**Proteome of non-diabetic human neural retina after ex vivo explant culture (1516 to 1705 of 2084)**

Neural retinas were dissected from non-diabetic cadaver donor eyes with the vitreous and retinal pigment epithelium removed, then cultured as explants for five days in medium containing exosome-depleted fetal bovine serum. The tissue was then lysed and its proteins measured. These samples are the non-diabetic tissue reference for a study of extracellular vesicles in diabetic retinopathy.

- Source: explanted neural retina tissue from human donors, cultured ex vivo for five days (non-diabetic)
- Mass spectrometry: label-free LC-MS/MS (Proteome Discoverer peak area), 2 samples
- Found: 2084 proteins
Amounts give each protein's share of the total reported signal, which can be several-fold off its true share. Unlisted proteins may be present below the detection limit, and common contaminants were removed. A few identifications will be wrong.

| gene | accession | protein | amount (ppm) |
| --- | --- | --- | --- |
| PFKFB2 | O60825 | 6-phosphofructo-2-kinase/fructose-2,6-bisphosphatase 2 | 22 |
| INPP1 | P49441 | Inositol polyphosphate 1-phosphatase | 22 |
| QARS1 | P47897 | Glutamine--tRNA ligase | 22 |
| SCAMP1 | A0A087WXB0 | Secretory carrier-associated membrane protein 1 | 21 |
| SLC17A7 | Q9P2U7 | Vesicular glutamate transporter 1 | 21 |
| PDAP1 | Q13442 | 28 kDa heat- and acid-stable phosphoprotein | 21 |
| PPME1 | Q9Y570 | Protein phosphatase methylesterase 1 | 21 |
| NIF3L1 | Q9GZT8 | NIF3-like protein 1 | 21 |
| PDE6B | P35913 | Rod cGMP-specific 3',5'-cyclic phosphodiesterase subunit beta | 21 |
| STX12 | Q86Y82 | Syntaxin-12 | 21 |
| TMOD2 | G5EA42 | Tropomodulin 2 (Neuronal), isoform CRA_a | 21 |
| CNTNAP1 | P78357 | Contactin-associated protein 1 | 21 |
| UBA3 | Q8TBC4 | NEDD8-activating enzyme E1 catalytic subunit | 21 |
| EIF2S3 | P41091 | Eukaryotic translation initiation factor 2 subunit 3 | 21 |
| NMT1 | P30419 | Glycylpeptide N-tetradecanoyltransferase 1 | 21 |
| MIEN1 | Q9BRT3 | Migration and invasion enhancer 1 | 21 |
| COX7A2L | E5RJZ1 | Cytochrome c oxidase subunit 7A-related protein, mitochondrial | 21 |
| STAM | Q92783 | Signal transducing adapter molecule 1 | 21 |
| MYG1 | Q9HB07 | MYG1 exonuclease | 21 |
| SLC25A1 | P53007 | Tricarboxylate transport protein, mitochondrial | 21 |
| TRMT112 | F5GX77 | tRNA methyltransferase 112 homolog | 21 |
| ISYNA1 | Q9NPH2 | Inositol-3-phosphate synthase 1 | 21 |
| RNPEP | A6NKB8 | Aminopeptidase B | 21 |
| COPB2 | P35606 | Coatomer subunit beta' | 21 |
| WDR61 | H0YN81 | WD repeat-containing protein 61 | 21 |
| DHRS11 | Q6UWP2 | Dehydrogenase/reductase SDR family member 11 | 21 |
| ACADSB | P45954 | Short/branched chain specific acyl-CoA dehydrogenase, mitochondrial | 21 |
| SERPINF1 | P36955 | Pigment epithelium-derived factor | 21 |
| KIAA1468 | A0A075B785 | LisH domain and HEAT repeat-containing protein KIAA1468 | 20 |
| PIP4K2C | Q8TBX8 | Phosphatidylinositol 5-phosphate 4-kinase type-2 gamma | 20 |
| ROM1 | Q03395 | Rod outer segment membrane protein 1 | 20 |
| DIABLO | Q9NR28 | Diablo IAP-binding mitochondrial protein | 20 |
| CDV3 | Q9UKY7 | Protein CDV3 homolog | 20 |
| HSPH1 | Q92598 | Heat shock protein 105 kDa | 20 |
| A2M | P01023 | Alpha-2-macroglobulin | 20 |
| EHD2 | Q9NZN4 | EH domain-containing protein 2 | 20 |
| BAG6 | F8VX53 | Large proline-rich protein BAG6 | 20 |
| OPTC | Q9UBM4 | Opticin | 20 |
| PTPRZ1 | P23471 | Receptor-type tyrosine-protein phosphatase zeta | 20 |
| MMUT | P22033 | Methylmalonyl-CoA mutase, mitochondrial | 20 |
| NDUFB8 | O95169 | NADH dehydrogenase [ubiquinone] 1 beta subcomplex subunit 8, mitochondrial | 20 |
| CPPED1 | Q9BRF8 | Serine/threonine-protein phosphatase CPPED1 | 20 |
| EEF1E1 | D6RBD7 | Eukaryotic translation elongation factor 1 epsilon-1 | 20 |
| NOP58 | Q9Y2X3 | Nucleolar protein 58 | 20 |
| FIS1 | Q9Y3D6 | Mitochondrial fission 1 protein | 20 |
| PCCA | P05165 | Propionyl-CoA carboxylase alpha chain, mitochondrial | 20 |
| BCS1L | H7C492 | Mitochondrial chaperone BCS1 | 20 |
| RTCA | O00442 | RNA 3'-terminal phosphate cyclase | 20 |
| IGSF8 | Q969P0 | Immunoglobulin superfamily member 8 | 20 |
| SRP72 | O76094 | Signal recognition particle subunit SRP72 | 20 |
| EIF1AY | O14602 | Eukaryotic translation initiation factor 1A, Y-chromosomal | 19 |
| LYPLAL1 | Q5VWZ2 | Lysophospholipase-like protein 1 | 19 |
| PDE6C | P51160 | Cone cGMP-specific 3',5'-cyclic phosphodiesterase subunit alpha' | 19 |
| ADK | P55263 | Adenosine kinase | 19 |
| LARS1 | Q9P2J5 | Leucine--tRNA ligase, cytoplasmic | 19 |
| NFASC | H7BY57 | Neurofascin | 19 |
| RPL34 | P49207 | Large ribosomal subunit protein eL34 | 19 |
| SLC32A1 | Q9H598 | Vesicular inhibitory amino acid transporter | 19 |
| ITIH5 | G5E9D8 | Inter-alpha (Globulin) inhibitor H5, isoform CRA_e | 19 |
| SF3B3 | Q15393 | Splicing factor 3B subunit 3 | 19 |
| THRAP3 | Q9Y2W1 | Thyroid hormone receptor-associated protein 3 | 19 |
| PPP3CA | E7ETC2 | Serine/threonine-protein phosphatase | 19 |
| SERPINE1 | P05121 | Plasminogen activator inhibitor 1 | 19 |
| ERO1A | Q96HE7 | ERO1-like protein alpha | 19 |
| FKBP3 | Q00688 | Peptidyl-prolyl cis-trans isomerase FKBP3 | 19 |
| FUBP1 | Q96AE4 | Far upstream element-binding protein 1 | 19 |
| LAMTOR5 | O43504 | Ragulator complex protein LAMTOR5 | 19 |
| NDUFV3 | P56181 | NADH dehydrogenase [ubiquinone] flavoprotein 3, mitochondrial | 19 |
| SORD | H0YLA4 | Sorbitol dehydrogenase | 19 |
| RBM8A | Q9Y5S9 | RNA-binding protein 8A | 18 |
| CLASP2 | E3W994 | CLIP-associating protein 2 | 18 |
| PPT1 | P50897 | Palmitoyl-protein thioesterase 1 | 18 |
| RPRD1B | Q9NQG5 | Regulation of nuclear pre-mRNA domain-containing protein 1B | 18 |
| PRPH2 | P23942 | Peripherin-2 | 18 |
| TMED4 | Q7Z7H5 | Transmembrane emp24 domain-containing protein 4 | 18 |
| NUP62 | M0QXN5 | Nuclear pore glycoprotein p62 | 18 |
| RDH14 | Q9HBH5 | Retinol dehydrogenase 14 | 18 |
| PEPD | P12955 | Xaa-Pro dipeptidase | 18 |
| EIF4G3 | O43432 | Eukaryotic translation initiation factor 4 gamma 3 | 18 |
| OXSR1 | C9JIG9 | Serine/threonine-protein kinase OSR1 | 18 |
| BLVRA | P53004 | Biliverdin reductase A | 18 |
| ARCN1 | P48444 | Coatomer subunit delta | 18 |
| GSK3A | A8MT37 | Glycogen synthase kinase-3 alpha | 18 |
| PPM1A | P35813 | Protein phosphatase 1A | 18 |
| ABLIM2 | Q6H8Q1 | Actin-binding LIM protein 2 | 18 |
| DBN1 | Q16643 | Drebrin | 17 |
| CELF2 | V9GYD9 | CUGBP Elav-like family member 2 | 17 |
| DYNC1LI2 | O43237 | Cytoplasmic dynein 1 light intermediate chain 2 | 17 |
| GLRX3 | O76003 | Glutaredoxin-3 | 17 |
| SBDS | F8WE72 | Ribosome maturation protein SBDS | 17 |
| NAXD | Q8IW45 | ATP-dependent (S)-NAD(P)H-hydrate dehydratase | 17 |
| GNG5 | P63218 | Guanine nucleotide-binding protein G(I)/G(S)/G(O) subunit gamma-5 | 17 |
| FBL | M0R0P1 | rRNA 2'-O-methyltransferase fibrillarin | 17 |
| PUF60 | E9PMU7 | Poly(U)-binding-splicing factor PUF60 | 17 |
| PDE6D | O43924 | Retinal rod rhodopsin-sensitive cGMP 3',5'-cyclic phosphodiesterase subunit delta | 17 |
| LMAN2 | D6RIU4 | Vesicular integral-membrane protein VIP36 | 17 |
| AHNAK | Q09666 | Neuroblast differentiation-associated protein AHNAK | 17 |
| RBM14 | Q96PK6 | RNA-binding protein 14 | 17 |
| CORO1B | Q9BR76 | Coronin-1B | 17 |
| SNRNP40 | Q96DI7 | U5 small nuclear ribonucleoprotein 40 kDa protein | 17 |
| RNPS1 | H3BV80 | RNA-binding protein with serine-rich domain 1 | 17 |
| LRRC59 | Q96AG4 | Leucine-rich repeat-containing protein 59 | 17 |
| KDSR | Q06136 | 3-ketodihydrosphingosine reductase | 17 |
| PMVK | Q15126 | Phosphomevalonate kinase | 17 |
| KGD4 | P82909 | Alpha-ketoglutarate dehydrogenase component 4 | 17 |
| ACAD8 | Q9UKU7 | Isobutyryl-CoA dehydrogenase, mitochondrial | 17 |
| PLIN3 | O60664 | Perilipin-3 | 17 |
| LMCD1 | Q9NZU5 | LIM and cysteine-rich domains protein 1 | 17 |
| PDLIM5 | Q96HC4 | PDZ and LIM domain protein 5 | 16 |
| NCEH1 | Q6PIU2 | Neutral cholesterol ester hydrolase 1 | 16 |
| NUMA1 | A0A087WY61 | Nuclear mitotic apparatus protein 1 | 16 |
| DHRS7 | Q9Y394 | Dehydrogenase/reductase SDR family member 7 | 16 |
| KPNA4 | O00629 | Importin subunit alpha-3 | 16 |
| RAD23B | P54727 | UV excision repair protein RAD23 homolog B | 16 |
| CUL3 | Q13618 | Cullin-3 | 16 |
| RING1 | Q06587 | E3 ubiquitin-protein ligase RING1 | 16 |
| REEP6 | A8MXN1 | Receptor expression-enhancing protein 6 | 16 |
| LRPAP1 | P30533 | Alpha-2-macroglobulin receptor-associated protein | 16 |
| SNTB2 | Q13425 | Beta-2-syntrophin | 16 |
| RPL36 | Q9Y3U8 | Large ribosomal subunit protein eL36 | 16 |
| NUP93 | Q8N1F7 | Nuclear pore complex protein Nup93 | 16 |
| SERPINA3 | P01011 | Alpha-1-antichymotrypsin | 16 |
| LPGAT1 | Q92604 | Acyl-CoA:lysophosphatidylglycerol acyltransferase 1 | 16 |
| GCDH | Q92947 | Glutaryl-CoA dehydrogenase, mitochondrial | 16 |
| ELAVL4 | B1APY9 | ELAV (Embryonic lethal, abnormal vision, Drosophila)-like 4 (Hu antigen D) | 16 |
| BAZ1B | Q9UIG0 | Tyrosine-protein kinase BAZ1B | 16 |
| ACOT9 | Q9Y305 | Acyl-coenzyme A thioesterase 9, mitochondrial | 16 |
| SUN1 | H7C2K3 | SUN domain-containing protein 1 | 16 |
| PFDN5 | Q99471 | Prefoldin subunit 5 | 16 |
| HPCAL4 | Q9UM19 | Hippocalcin-like protein 4 | 16 |
| TXNDC12 | O95881 | Thioredoxin domain-containing protein 12 | 16 |
| VAC14 | Q08AM6 | Protein VAC14 homolog | 16 |
| CORO1C | Q9ULV4 | Coronin-1C | 15 |
| STK24 | H0Y630 | Serine/threonine-protein kinase 24 12 kDa subunit | 15 |
| MRPL12 | P52815 | Large ribosomal subunit protein bL12m | 15 |
| MECR | Q9BV79 | Enoyl-[acyl-carrier-protein] reductase, mitochondrial | 15 |
| IST1 | P53990 | IST1 homolog | 15 |
| SCFD1 | Q8WVM8 | Sec1 family domain-containing protein 1 | 15 |
| ACOT13 | Q9NPJ3 | Acyl-coenzyme A thioesterase 13 | 15 |
| LZIC | Q8WZA0 | Protein LZIC | 15 |
| ACYP2 | P14621 | Acylphosphatase-2 | 15 |
| TRA2B | P62995 | Transformer-2 protein homolog beta | 15 |
| GART | P22102 | Trifunctional purine biosynthetic protein adenosine-3 | 15 |
| PITRM1 | Q5JRX3 | Presequence protease, mitochondrial | 15 |
| ARMC10 | Q8N2F6 | Armadillo repeat-containing protein 10 | 15 |
| TNC | F5H7V9 | Tenascin | 15 |
| EIF3I | Q13347 | Eukaryotic translation initiation factor 3 subunit I | 15 |
| MCTS1 | Q9ULC4 | Malignant T-cell-amplified sequence 1 | 15 |
| ARF6 | P62330 | ADP-ribosylation factor 6 | 15 |
| CAT | P04040 | Catalase | 15 |
| SLC4A4 | Q9Y6R1 | Electrogenic sodium bicarbonate cotransporter 1 | 15 |
| VEZF1 | J3QSH4 | Vascular endothelial zinc finger 1 | 15 |
| ABCD3 | P28288 | ATP-binding cassette sub-family D member 3 | 15 |
| ESYT1 | Q9BSJ8 | Extended synaptotagmin-1 | 15 |
| TXNDC5 | Q8NBS9 | Thioredoxin domain-containing protein 5 | 15 |
| ADSS2 | P30520 | Adenylosuccinate synthetase isozyme 2 | 15 |
| GSPT1 | H3BR35 | Eukaryotic peptide chain release factor GTP-binding subunit ERF3A | 15 |
| DNAJB6 | C9JB42 | DnaJ homolog subfamily B member 6 | 14 |
| PRCP | P42785 | Lysosomal Pro-X carboxypeptidase | 14 |
| ATAD1 | Q8NBU5 | Outer mitochondrial transmembrane helix translocase | 14 |
| ALAD | P13716 | Delta-aminolevulinic acid dehydratase | 14 |
| UBE2K | P61086 | Ubiquitin-conjugating enzyme E2 K | 14 |
| ARL6 | Q9H0F7 | ADP-ribosylation factor-like protein 6 | 14 |
| HGS | O14964 | Hepatocyte growth factor-regulated tyrosine kinase substrate | 14 |
| SRC | P12931 | Proto-oncogene tyrosine-protein kinase Src | 14 |
| NBEA | Q5T321 | Neurobeachin | 14 |
| CAVIN2 | O95810 | Caveolae-associated protein 2 | 14 |
| ME3 | Q6TCH8 | Malic enzyme | 14 |
| SART3 | Q15020 | Spliceosome associated factor 3, U4/U6 recycling protein | 14 |
| KIF21A | Q7Z4S6 | Kinesin-like protein KIF21A | 14 |
| PITPNA | F5GWE5 | Phosphatidylinositol transfer protein alpha isoform | 14 |
| CD63 | F8VV56 | CD63 antigen | 14 |
| DCAF7 | P61962 | DDB1- and CUL4-associated factor 7 | 14 |
| ADRM1 | Q16186 | Proteasomal ubiquitin receptor ADRM1 | 14 |
| MT1F | P04733 | Metallothionein-1F | 14 |
| SMC1A | Q14683 | Structural maintenance of chromosomes protein 1A | 14 |
| ACIN1 | S4R3H4 | Apoptotic chromatin condensation inducer in the nucleus | 14 |
| EIF5 | P55010 | Eukaryotic translation initiation factor 5 | 14 |
| PCYT2 | Q99447 | Ethanolamine-phosphate cytidylyltransferase | 14 |
| GMFB | P60983 | Glia maturation factor beta | 14 |
| EIF3L | Q9Y262 | Eukaryotic translation initiation factor 3 subunit L | 14 |
| GPS1 | C9JFE4 | COP9 signalosome complex subunit 1 | 14 |
| TIMM13 | Q9Y5L4 | Mitochondrial import inner membrane translocase subunit Tim13 | 14 |
| SNRNP70 | P08621 | U1 small nuclear ribonucleoprotein 70 kDa | 14 |
| OPA1 | O60313 | Dynamin-like GTPase OPA1, mitochondrial | 14 |
| ARHGEF37 | A1IGU5 | Rho guanine nucleotide exchange factor 37 | 14 |
| ANXA11 | P50995 | Annexin A11 | 14 |
| CKAP5 | Q14008 | Cytoskeleton-associated protein 5 | 14 |
| DHX8 | Q14562 | ATP-dependent RNA helicase DHX8 | 14 |
| DHX16 | O60231 | Pre-mRNA-splicing factor ATP-dependent RNA helicase DHX16 | 14 |